== C35D10.6 (NADP-dependent oxidoreductase domain-containing protein), Caenorhabditis elegans [Q18483] ==

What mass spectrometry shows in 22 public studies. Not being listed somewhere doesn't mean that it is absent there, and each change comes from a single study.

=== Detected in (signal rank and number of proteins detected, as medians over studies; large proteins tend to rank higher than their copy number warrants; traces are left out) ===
- dauer larva — no. 1200 of 3100 (1 study)
- whole animal — no. 1800 of 5000 (3 studies, 1100 to 2500)
- young adult — no. 1900 of 5200 (2 studies, 1700 to 2100)
- whole organism — no. 1900 of 4500 (5 studies, 1800 to 2400)
- larva — no. 1900 of 3300 (1 study)
- whole body — no. 2300 of 5100 (7 studies, 1200 to 3100)
- L4 larva — no. 2500 of 6000 (1 study)

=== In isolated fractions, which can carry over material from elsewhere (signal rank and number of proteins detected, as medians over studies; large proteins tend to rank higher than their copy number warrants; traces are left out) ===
- whole-animal lysate, soluble fraction — no. 1100 of 4000 (1 study)

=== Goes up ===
- adult day 10 vs adult day 1 [single whole adult Caenorhabditis elegans worms]: 1.7x (n=10)
- 200 µg/mL silica nanoparticles vs water mock control [whole 4-day-old adult Caenorhabditis elegans EG1285 unc-47p::GFP GABAergic reporter worms]: 1.6x (n=6)

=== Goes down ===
- L3 larvae (exiting dauer) vs dauer larvae [whole daf-2(e1370) mutant Caenorhabditis elegans larvae]: 3.3x (n=3)

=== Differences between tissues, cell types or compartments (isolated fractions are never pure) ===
- gonad vs intestine, tissue pooled from five worms [Caenorhabditis elegans]: 6.1x higher (n=4)